**Glycine max LOC100781680 (2-oxoglutarate dehydrogenase, mitochondrial)**

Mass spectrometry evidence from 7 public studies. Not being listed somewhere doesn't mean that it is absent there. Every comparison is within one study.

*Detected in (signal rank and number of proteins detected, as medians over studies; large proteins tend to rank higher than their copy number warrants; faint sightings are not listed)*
• root; rank 1100 of 5500 (1 study)
• leaf; rank 840 of 1900 (3 studies, 250 to 1200)
• radicle; rank 1400 of 3100 (1 study)
• alternative protein food; rank 2100 of 4300 (1 study)
• seed; rank 2000 of 3500 (1 study)